Beta-glucuronidase (CG15117) in Drosophila melanogaster

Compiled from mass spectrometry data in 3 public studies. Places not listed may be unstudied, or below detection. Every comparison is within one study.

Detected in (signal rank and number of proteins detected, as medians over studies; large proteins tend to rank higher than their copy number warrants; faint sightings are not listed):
male accessory gland [no. 190 of 1500 (1 study)]
female reproductive tract [no. 330 of 1700 (1 study)]
midgut [no. 800 of 1400 (1 study)]

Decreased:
salm knockdown vs wild type — indirect flight muscles of adult Drosophila melanogaster — 1.5× (n=2)